## Mitochondrial fission regulator 2 (Mtfr2) in Rattus norvegicus

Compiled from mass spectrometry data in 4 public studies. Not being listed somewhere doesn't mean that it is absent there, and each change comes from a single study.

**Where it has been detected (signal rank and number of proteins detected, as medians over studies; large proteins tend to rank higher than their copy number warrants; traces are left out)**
• neurointermediate lobe of pituitary	rank 1700 of 7000 (1 study)
• testis	rank 1900 of 5600 (1 study)
• frontal cortex	rank 2200 of 4800 (1 study)
• lung	rank 2800 of 5100 (1 study)
• kidney	rank 3400 of 5100 (1 study)
• heart primordium	rank 5000 of 7200 (1 study)

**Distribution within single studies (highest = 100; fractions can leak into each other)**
• testis 100, skeletal muscle 76, lung 53, kidney 37

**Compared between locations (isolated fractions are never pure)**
• testis vs kidney — Rattus norvegicus — 2.7× higher (n=4)